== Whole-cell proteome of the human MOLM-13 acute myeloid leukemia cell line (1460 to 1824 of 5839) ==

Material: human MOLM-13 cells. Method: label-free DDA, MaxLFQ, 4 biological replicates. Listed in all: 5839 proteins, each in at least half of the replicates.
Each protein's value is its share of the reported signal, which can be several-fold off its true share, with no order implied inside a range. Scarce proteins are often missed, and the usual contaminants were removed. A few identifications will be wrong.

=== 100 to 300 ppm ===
• ABCB10 (ATP-binding cassette sub-family B member 10, mitochondrial)
• ACSS2 (Acetyl-coenzyme A synthetase, cytoplasmic)
• ACY1 (Aminoacylase-1)
• AKR1B1 (Aldo-keto reductase family 1 member B1)
• AQR (RNA helicase aquarius)
• ARID1A (AT-rich interactive domain-containing protein 1A)
• ARPC5L (Actin-related protein 2/3 complex subunit 5-like protein)
• ATP5IF1 (ATPase inhibitor, mitochondrial)
• BAX (Apoptosis regulator BAX)
• CHTOP (Chromatin target of PRMT1 protein)
• CNP (2',3'-cyclic-nucleotide 3'-phosphodiesterase)
• COASY (Bifunctional coenzyme A synthase)
• COPG2 (Coatomer subunit gamma-2)
• COX7A2 (Cytochrome c oxidase subunit 7A2, mitochondrial)
• CSNK2B (Casein kinase II subunit beta)
• DACH1 (Dachshund homolog 1)
• DCK (Deoxycytidine kinase)
• DDX24 (ATP-dependent RNA helicase DDX24)
• DEF6 (Differentially expressed in FDCP 6 homolog)
• DHCR7 (7-dehydrocholesterol reductase)
• DHX30 (ATP-dependent RNA helicase DHX30)
• DIP2B (Disco-interacting protein 2 homolog B)
• EBNA1BP2 (Probable rRNA-processing protein EBP2)
• ELAC2 (Zinc phosphodiesterase ELAC protein 2)
• ELOA (Elongin-A)
• GATAD2A (Transcriptional repressor p66-alpha)
• GMEB2 (Glucocorticoid modulatory element-binding protein 2)
• HM13 (Signal peptide peptidase)
• HMGN1 (Non-histone chromosomal protein HMG-14)
• HSPA4L (Heat shock 70 kDa protein 4L)
• KLC1 (Kinesin light chain 1)
• MGST3 (Glutathione S-transferase 3, mitochondrial)
• MIA3 (Transport and Golgi organization protein 1 homolog)
• MT2A/MT1G (Metallothionein-2)
• NAA50 (N-alpha-acetyltransferase 50)
• NAE1 (NEDD8-activating enzyme E1 regulatory subunit)
• NDUFA13 (NADH dehydrogenase [ubiquinone] 1 alpha subcomplex subunit 13)
• NDUFV3 (NADH dehydrogenase [ubiquinone] flavoprotein 3, mitochondrial)
• NOL6 (Nucleolar protein 6)
• OGT (UDP-N-acetylglucosamine--peptide N-acetylglucosaminyltransferase 110 kDa subunit)
• PAFAH1B2 (Platelet-activating factor acetylhydrolase IB subunit alpha2)
• PFDN5 (Prefoldin subunit 5)
• PIN1 (Peptidyl-prolyl cis-trans isomerase NIMA-interacting 1)
• PLA2G4A (Cytosolic phospholipase A2)
• PLXNB2 (Plexin-B2)
• PML (Protein PML)
• PPIF (Peptidyl-prolyl cis-trans isomerase F, mitochondrial)
• PPP1R12A (Protein phosphatase 1 regulatory subunit 12A)
• PPP6R3 (Serine/threonine-protein phosphatase 6 regulatory subunit 3)
• PRKAR2A (cAMP-dependent protein kinase type II-alpha regulatory subunit)
• PRPF3 (U4/U6 small nuclear ribonucleoprotein Prp3)
• PRSS57 (Serine protease 57)
• PSMB4 (Proteasome subunit beta type-4)
• PSMD10 (26S proteasome non-ATPase regulatory subunit 10)
• PSPH (Phosphoserine phosphatase)
• PUM3 (Pumilio homolog 3)
• RAB11FIP1 (Rab11 family-interacting protein 1)
• RAB1B (Ras-related protein Rab-1B)
• RAB27A (Ras-related protein Rab-27A)
• RBM10 (RNA-binding protein 10)
• RBM28 (RNA-binding protein 28)
• RNF20 (E3 ubiquitin-protein ligase BRE1A)
• SDF2L1 (Stromal cell-derived factor 2-like protein 1)
• SEC61B (Protein transport protein Sec61 subunit beta)
• SF3B4 (Splicing factor 3B subunit 4)
• SKIC8 (Superkiller complex protein 8)
• SPART (Spartin)
• TAOK3 (Serine/threonine-protein kinase TAO3)
• TM9SF2 (Transmembrane 9 superfamily member 2)
• TMX3 (Protein disulfide-isomerase TMX3)
• TSPO (Translocator protein)
• TTC1 (Tetratricopeptide repeat protein 1)
• TUBG1/TUBG2 (Tubulin gamma-1 chain)
• UBR5 (E3 ubiquitin-protein ligase UBR5)
• USP10 (Ubiquitin carboxyl-terminal hydrolase 10)
• UTP14A (U3 small nucleolar RNA-associated protein 14 homolog A)
• WDR82 (WD repeat-containing protein 82)
• ZRANB2 (Zinc finger Ran-binding domain-containing protein 2)

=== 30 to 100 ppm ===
• AARS2 (Alanine--tRNA ligase, mitochondrial)
• ABHD10 (Palmitoyl-protein thioesterase ABHD10, mitochondrial)
• ACO1 (Cytoplasmic aconitate hydratase)
• ACSL3 (Fatty acid CoA ligase Acsl3)
• ACTBL2 (Beta-actin-like protein 2)
• ACTR1B (Beta-centractin)
• ADNP (Activity-dependent neuroprotector homeobox protein)
• ADPGK (ADP-dependent glucokinase)
• AIF1 (Allograft inflammatory factor 1)
• APAF1 (Apoptotic protease-activating factor 1)
• APBB1IP (Amyloid beta A4 precursor protein-binding family B member 1-interacting protein)
• APPL1 (DCC-interacting protein 13-alpha)
• ARFGAP2 (ADP-ribosylation factor GTPase-activating protein 2)
• ARHGAP15 (Rho GTPase-activating protein 15)
• ARRB1 (Beta-arrestin-1)
• ARSB (Arylsulfatase B)
• ASAH1 (Acid ceramidase)
• ATG3 (Ubiquitin-like-conjugating enzyme ATG3)
• ATG7 (Ubiquitin-like modifier-activating enzyme ATG7)
• ATM (Serine-protein kinase ATM)
• ATP2A3 (Sarcoplasmic/endoplasmic reticulum calcium ATPase 3)
• ATP5ME (ATP synthase F(0) complex subunit e, mitochondrial)
• ATP5MK (ATP synthase F(0) complex subunit k, mitochondrial)
• ATP5PF (ATP synthase peripheral stalk subunit F6, mitochondrial)
• ATP6V1H (V-type proton ATPase subunit H)
• AZU1 (Azurocidin)
• BCAS2 (Pre-mRNA-splicing factor SPF27)
• BCAT1 (Branched-chain-amino-acid aminotransferase, cytosolic)
• BCKDHA (2-oxoisovalerate dehydrogenase subunit alpha, mitochondrial)
• BCL2L13 (Bcl-2-like protein 13)
• BLVRB (Flavin reductase (NADPH))
• BMS1 (Ribosome biogenesis protein BMS1 homolog)
• BPNT1 (3'(2'),5'-bisphosphate nucleotidase 1)
• BYSL (Bystin)
• CARHSP1 (Calcium-regulated heat-stable protein 1)
• CASP1 (Caspase-1)
• CD33 (Myeloid cell surface antigen CD33)
• CDC73 (Parafibromin)
• CDK11B/CDK11A (Cyclin-dependent kinase 11B)
• CEP170 (Centrosomal protein of 170 kDa)
• CFD (Complement factor D)
• CHMP4B (Charged multivesicular body protein 4b)
• CIAO1 (Probable cytosolic iron-sulfur protein assembly protein CIAO1)
• CLEC11A (C-type lectin domain family 11 member A)
• CLIP1 (CAP-Gly domain-containing linker protein 1)
• CLNS1A (Methylosome subunit pICln)
• CLPP (ATP-dependent Clp protease proteolytic subunit, mitochondrial)
• CLPX (ATP-dependent clpX-like chaperone, mitochondrial)
• CLTB (Clathrin light chain B)
• COPS3 (COP9 signalosome complex subunit 3)
• CPSF3 (Cleavage and polyadenylation specificity factor subunit 3)
• CPSF7 (Cleavage and polyadenylation specificity factor subunit 7)
• CRIP1 (Cysteine-rich protein 1)
• CRKL (Crk-like protein)
• CSRP1 (Cysteine and glycine-rich protein 1)
• CSTF2T (Cleavage stimulation factor subunit 2 tau variant)
• CSTF3 (Cleavage stimulation factor subunit 3)
• CUL2 (Cullin-2)
• CUL3 (Cullin-3)
• DCTPP1 (dCTP pyrophosphatase 1)
• DDX27 (Probable ATP-dependent RNA helicase DDX27)
• DHX16 (Pre-mRNA-splicing factor ATP-dependent RNA helicase DHX16)
• DIAPH2 (Protein diaphanous homolog 2)
• DIDO1 (Death-inducer obliterator 1)
• DNAJC13 (DnaJ homolog subfamily C member 13)
• DNAJC2 (DnaJ homolog subfamily C member 2)
• DNAJC9 (DnaJ homolog subfamily C member 9)
• DNPEP (Aspartyl aminopeptidase)
• DNPH1 (5-hydroxymethyl-dUMP N-hydrolase)
• DNTTIP2 (Deoxynucleotidyltransferase terminal-interacting protein 2)
• DPP9 (Dipeptidyl peptidase 9)
• DPY30 (Protein dpy-30 homolog)
• DYNC1I2 (Cytoplasmic dynein 1 intermediate chain 2)
• ECI1 (Enoyl-CoA delta isomerase 1, mitochondrial)
• EIF2B1 (Translation initiation factor eIF2B subunit alpha)
• EIF4A2 (Eukaryotic initiation factor 4A-II)
• ELP1 (Elongator complex protein 1)
• ENOPH1 (Enolase-phosphatase E1)
• EPHX1 (Epoxide hydrolase 1)
• EPS15L1 (Epidermal growth factor receptor substrate 15-like 1)
• FAF1 (FAS-associated factor 1)
• FAF2 (FAS-associated factor 2)
• FAM162A (Protein FAM162A)
• FKBP2 (Peptidyl-prolyl cis-trans isomerase FKBP2)
• FLOT1 (Flotillin-1)
• FNBP1 (Formin-binding protein 1)
• GAK (Cyclin-G-associated kinase)
• GBF1 (Golgi-specific brefeldin A-resistance guanine nucleotide exchange factor 1)
• GFUS (GDP-L-fucose synthase)
• GGCT (Gamma-glutamylcyclotransferase)
• GIGYF2 (GRB10-interacting GYF protein 2)
• GLG1 (Golgi apparatus protein 1)
• GLS (Glutaminase kidney isoform, mitochondrial)
• GMIP (GEM-interacting protein)
• GNS (N-acetylglucosamine-6-sulfatase)
• GORASP2 (Golgi reassembly-stacking protein 2)
• GPD2 (Glycerol-3-phosphate dehydrogenase, mitochondrial)
• GPX1 (Glutathione peroxidase 1)
• HCK (Tyrosine-protein kinase HCK)
• HDAC2 (Histone deacetylase 2)
• HMGCL (Hydroxymethylglutaryl-CoA lyase, mitochondrial)
• HMOX2 (Heme oxygenase 2)
• HVCN1 (Voltage-gated hydrogen channel 1)
• HYPK (Huntingtin-interacting protein K)
• IDH3B (Isocitrate dehydrogenase [NAD] subunit beta, mitochondrial)
• IK (Protein Red)
• IKBKB (Inhibitor of nuclear factor kappa-B kinase subunit beta)
• IKZF1 (DNA-binding protein Ikaros)
• ILK (Scaffold protein ILK)
• ILKAP (Integrin-linked kinase-associated serine/threonine phosphatase 2C)
• IRAG2 (Inositol 1,4,5-triphosphate receptor associated 2)
• IREB2 (Iron-responsive element-binding protein 2)
• KIF11 (Kinesin-like protein KIF11)
• KMT2C (Histone-lysine N-methyltransferase 2C)
• KPNA4 (Importin subunit alpha-3)
• LIMS1 (LIM and senescent cell antigen-like-containing domain protein 1)
• LPCAT2 (Lysophosphatidylcholine acyltransferase 2)
• LRCH4 (Leucine-rich repeat and calponin homology domain-containing protein 4)
• LRPAP1 (Alpha-2-macroglobulin receptor-associated protein)
• LRRC8C (Volume-regulated anion channel subunit LRRC8C)
• LSM4 (U6 snRNA-associated Sm-like protein LSm4)
• LSM6 (U6 snRNA-associated Sm-like protein LSm6)
• LSM8 (U6 snRNA-associated Sm-like protein LSm8)
• MAD2L1 (Mitotic spindle assembly checkpoint protein MAD2A)
• MAGOHB/MAGOH (Protein mago nashi homolog 2)
• MAP1S (Microtubule-associated protein 1S)
• MAPK14 (Mitogen-activated protein kinase 14)
• MBOAT7 (Membrane-bound acylglycerophosphatidylinositol O-acyltransferase MBOAT7)
• MEMO1 (Protein MEMO1)
• MESD (LRP chaperone MESD)
• MMS19 (MMS19 nucleotide excision repair protein homolog)
• MPHOSPH10 (U3 small nucleolar ribonucleoprotein protein MPP10)
• MPST (3-mercaptopyruvate sulfurtransferase)
• MRPL37 (Large ribosomal subunit protein mL37)
• MRPL46 (Large ribosomal subunit protein mL46)
• MRPS22 (Small ribosomal subunit protein mS22)
• MRPS5 (Small ribosomal subunit protein uS5m)
• MRPS9 (Small ribosomal subunit protein uS9m)
• MT-CO3 (Cytochrome c oxidase subunit 3)
• MTAP (S-methyl-5'-thioadenosine phosphorylase)
• MTX1 (Metaxin-1)
• MYCBP (c-Myc-binding protein)
• NAXE (NAD(P)H-hydrate epimerase)
• NCOR1 (Nuclear receptor corepressor 1)
• NDUFA7 (NADH dehydrogenase [ubiquinone] 1 alpha subcomplex subunit 7)
• NDUFAB1 (Acyl carrier protein, mitochondrial)
• NDUFB9 (NADH dehydrogenase [ubiquinone] 1 beta subcomplex subunit 9)
• NDUFV2 (NADH dehydrogenase [ubiquinone] flavoprotein 2, mitochondrial)
• NEMF (Ribosome quality control complex subunit NEMF)
• NFKB1 (Nuclear factor NF-kappa-B p105 subunit)
• NIBAN1 (Protein Niban 1)
• NIBAN2 (Protein Niban 2)
• NIPBL (Nipped-B-like protein)
• NIPSNAP3A (Protein NipSnap homolog 3A)
• NKRF (NF-kappa-B-repressing factor)
• NLN (Neurolysin, mitochondrial)
• NOP14 (Nucleolar protein 14)
• NRDC (Nardilysin)
• NT5C2 (Cytosolic purine 5'-nucleotidase)
• NUCKS1 (Nuclear ubiquitous casein and cyclin-dependent kinase substrate 1)
• NUP85 (Nuclear pore complex protein Nup85)
• NUP88 (Nuclear pore complex protein Nup88)
• OCIAD1 (OCIA domain-containing protein 1)
• OGFR (Opioid growth factor receptor)
• OSBPL8 (Oxysterol-binding protein-related protein 8)
• PAPOLA (Poly(A) polymerase alpha)
• PBRM1 (Protein polybromo-1)
• PCYT2 (Ethanolamine-phosphate cytidylyltransferase)
• PDCD10 (Programmed cell death protein 10)
• PDCD6 (Programmed cell death protein 6)
• PDXK (Pyridoxal kinase)
• PELP1 (Proline-, glutamic acid- and leucine-rich protein 1)
• PHIP (PH-interacting protein)
• PHPT1 (14 kDa phosphohistidine phosphatase)
• PIK3AP1 (Phosphoinositide 3-kinase adapter protein 1)
• PLCG2 (1-phosphatidylinositol 4,5-bisphosphate phosphodiesterase gamma-2)
• POLDIP3 (Polymerase delta-interacting protein 3)
• POLR1A (DNA-directed RNA polymerase I subunit RPA1)
• POLR1C (DNA-directed RNA polymerases I and III subunit RPAC1)
• PPP1R18 (Phostensin)
• PPP3R1 (Calcineurin subunit B type 1)
• PREB (Guanine nucleotide-exchange factor SEC12)
• PREX1 (Phosphatidylinositol 3,4,5-trisphosphate-dependent Rac exchanger 1 protein)
• PRKCB (Protein kinase C beta type)
• PSMB5 (Proteasome subunit beta type-5)
• PSMD14 (26S proteasome non-ATPase regulatory subunit 14)
• PSMD9 (26S proteasome non-ATPase regulatory subunit 9)
• PTBP3 (Polypyrimidine tract-binding protein 3)
• PTPN1 (Tyrosine-protein phosphatase non-receptor type 1)
• PTPN7 (Tyrosine-protein phosphatase non-receptor type 7)
• PWP2 (Periodic tryptophan protein 2 homolog)
• QKI (KH domain-containing RNA-binding protein QKI)
• RAB21 (Ras-related protein Rab-21)
• RAB35 (Ras-related protein Rab-35)
• RAB3GAP1 (Rab3 GTPase-activating protein catalytic subunit)
• RAB3GAP2 (Rab3 GTPase-activating protein non-catalytic subunit)
• RAE1 (mRNA export factor RAE1)
• RANBP9 (Ran-binding protein 9)
• RASAL3 (RAS protein activator like-3)
• RBM15 (RNA-binding protein 15)
• RBM17 (Splicing factor 45)
• RBM26 (RNA-binding protein 26)
• RFC2 (Replication factor C subunit 2)
• RFC3 (Replication factor C subunit 3)
• RFC4 (Replication factor C subunit 4)
• RFC5 (Replication factor C subunit 5)
• RIF1 (Telomere-associated protein RIF1)
• RNF213 (E3 ubiquitin-protein ligase RNF213)
• RNF40 (E3 ubiquitin-protein ligase BRE1B)
• ROCK2 (Rho-associated protein kinase 2)
• RRP1 (Ribosomal RNA processing protein 1 homolog A)
• RRP1B (Ribosomal RNA processing protein 1 homolog B)
• RSU1 (Ras suppressor protein 1)
• RTN3 (Reticulon-3)
• SCAF8 (SR-related and CTD-associated factor 8)
• SCAMP2 (Secretory carrier-associated membrane protein 2)
• SCD (Stearoyl-CoA desaturase)
• SCFD1 (Sec1 family domain-containing protein 1)
• SDCBP (Syntenin-1)
• SF3B6 (Splicing factor 3B subunit 6)
• SIN3A (Paired amphipathic helix protein Sin3a)
• SLC1A4 (Neutral amino acid transporter A)
• SLC25A13 (Electrogenic aspartate/glutamate antiporter SLC25A13, mitochondrial)
• SLC25A24 (Mitochondrial adenyl nucleotide antiporter SLC25A24)
• SLC2A3/SLC2A14 (Solute carrier family 2, facilitated glucose transporter member 3)
• SLC44A1 (Choline transporter-like protein 1)
• SMARCE1 (SWI/SNF-related matrix-associated actin-dependent regulator of chromatin subfamily E member 1)
• SMS (Spermine synthase)
• SPAG9 (C-Jun-amino-terminal kinase-interacting protein 4)
• SPG7 (Mitochondrial inner membrane m-AAA protease component paraplegin)
• SRI (Sorcin)
• SRPK1 (SRSF protein kinase 1)
• SRSF5 (Serine/arginine-rich splicing factor 5)
• STAT5A (Signal transducer and activator of transcription 5A)
• STIM1 (Stromal interaction molecule 1)
• STK4 (Serine/threonine-protein kinase 4)
• STOM (Stomatin)
• STX7 (Syntaxin-7)
• SUMO1 (Small ubiquitin-related modifier 1)
• SURF4 (Surfeit locus protein 4)
• SYNE3 (Nesprin-3)
• TAPBP (Tapasin)
• TASOR (Protein TASOR)
• TBC1D15 (TBC1 domain family member 15)
• TBC1D5 (TBC1 domain family member 5)
• TBCE (Tubulin-specific chaperone E)
• THOC1 (THO complex subunit 1)
• THOC5 (THO complex subunit 5)
• TIMM13 (Mitochondrial import inner membrane translocase subunit Tim13)
• TKFC (Triokinase/FMN cyclase)
• TM9SF3 (Transmembrane 9 superfamily member 3)
• TMCO1 (Calcium load-activated calcium channel)
• TMED5 (Transmembrane emp24 domain-containing protein 5)
• TMEM205 (Transmembrane protein 205)
• TOMM34 (Mitochondrial import receptor subunit TOM34)
• TOMM5 (Mitochondrial import receptor subunit TOM5 homolog)
• TRIM4 (E3 ubiquitin-protein ligase TRIM4)
• TRNT1 (CCA tRNA nucleotidyltransferase 1, mitochondrial)
• TRRAP (Transformation/transcription domain-associated protein)
• TSFM (Elongation factor Ts, mitochondrial)
• TSNAX (Translin-associated protein X)
• TTI1 (TELO2-interacting protein 1 homolog)
• TUBA1C (Tubulin alpha-1C chain)
• TUBA4A (Tubulin alpha-4A chain)
• TUBGCP2 (Gamma-tubulin complex component 2)
• UBA3 (NEDD8-activating enzyme E1 catalytic subunit)
• UBE2V2 (Ubiquitin-conjugating enzyme E2 variant 2)
• UBQLN1 (Ubiquilin-1)
• UBXN1 (UBX domain-containing protein 1)
• UFC1 (Ubiquitin-fold modifier-conjugating enzyme 1)
• UFM1 (Ubiquitin-fold modifier 1)
• UQCR10 (Cytochrome b-c1 complex subunit 9)
• UROD (Uroporphyrinogen decarboxylase)
• USP15 (Ubiquitin carboxyl-terminal hydrolase 15)
• VPS26A (Vacuolar protein sorting-associated protein 26A)
• VTA1 (Vacuolar protein sorting-associated protein VTA1 homolog)
• WAPL (Wings apart-like protein homolog)
• WAS (Actin nucleation-promoting factor WAS)
• WASHC5 (WASH complex subunit 5)
• WDR18 (WD repeat-containing protein 18)
• WDR36 (WD repeat-containing protein 36)
• XAB2 (Pre-mRNA-splicing factor SYF1)
• XPO4 (Exportin-4)
• XRCC1 (DNA repair protein XRCC1)
• YLPM1 (YLP motif-containing protein 1)
• ZMPSTE24 (CAAX prenyl protease 1 homolog)
• ZNF326 (DBIRD complex subunit ZNF326)